== At5g19540 Thermosome subunit gamma in Arabidopsis thaliana ==

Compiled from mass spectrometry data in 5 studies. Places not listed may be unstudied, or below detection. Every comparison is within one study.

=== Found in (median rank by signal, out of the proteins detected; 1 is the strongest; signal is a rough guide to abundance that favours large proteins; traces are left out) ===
  embryo  no. 780 of 1900 (1 study)
  whole plant  no. 7000 of 10000 (1 study)

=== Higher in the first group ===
  whole seedlings of Arabidopsis thaliana Col-0 grown 3 days in the dark; 72 h white light vs 0 h (etiolated): 2.5x (n=3)
  whole seedlings of Arabidopsis thaliana Col-0 grown 3 days in the dark; 96 h white light vs 0 h (etiolated): 2.3x (n=3)

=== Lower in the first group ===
  seedlings of Arabidopsis thaliana Col-0; 150 mM NaCl for 2 days vs untreated, in Col-0: 2.4x (n=3)
  Arabidopsis thaliana plants; nitrogen starvation vs control with nitrogen, in atg5 knockout: 1.8x (n=4)